Small molecules identified in urine from healthy humans by reversed-phase LC-MS/MS

Urine from healthy people was analysed by untargeted metabolomics, using C18 reversed-phase liquid chromatography coupled to a positive-mode Orbitrap tandem mass spectrometer. Compounds were named by matching their fragmentation spectra to reference libraries, so the list covers only metabolites that ionize well under these conditions and have library spectra. Urine carries end-products of host metabolism together with compounds from diet, medicines and gut microbes.

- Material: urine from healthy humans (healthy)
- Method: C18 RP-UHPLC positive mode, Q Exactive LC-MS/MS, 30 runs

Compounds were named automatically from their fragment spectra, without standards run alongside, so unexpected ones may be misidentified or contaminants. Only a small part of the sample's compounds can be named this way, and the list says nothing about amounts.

molecule	runs identified in
N6-Threonylcarbamoyladenosine	30/30
Phenylacetylglutamic acid	30/30
Phenylacetylglutamine	28/30
Benzoylcarnitine	25/30
N6-Succinyladenosine	20/30
Riboflavin	20/30
Pantothenic acid	18/30
pyroGlu-Pro	18/30
Kynurenine	17/30
2,5-Bis(acetylamino)pentanoic acid	16/30
Cholic acid	16/30
Glutamine	15/30
Hypaphorine	14/30
N-Acetyltryptophan	14/30
N-Acetylhistidine	12/30
Urocanic acid	11/30
Glycocholic acid	10/30
N,N'-Diacetylputrescine	10/30
Glycoursodeoxycholic acid	9/30
Phe-C8:0	9/30
Choline	8/30
Tetrahydroharman-3-carboxylic acid	8/30
N-Acetylcarnosine	7/30
2-(3-Carboxypropanoylamino)-3-indol-3-ylpropanoic acid	6/30
N-Acetylcysteine	6/30
4-Acetamidobutanoic acid	4/30
N-Acetyl-O-methyltyrosine	4/30
N-Formylkynurenine	4/30
CAR 2:0	3/30
3,4-Dimethyl-5-pentyl-2-furanpropanoic acid	2/30
Ibuprofen carboxylic acid	2/30
Indole-3-carboxylic acid	2/30
Indolelactic acid	2/30
Valylproline	2/30

Several frequently detected compounds are classic urinary excretion products: phenylacetylglutamine, which forms when the liver conjugates gut-microbial phenylacetate, and modified nucleosides such as N6-threonylcarbamoyladenosine and N6-succinyladenosine. Many N-acetylated amino acids and related conjugates also appear. Others come from diet or medication, including hypaphorine and an ibuprofen metabolite, so these reflect what individual donors ate or took.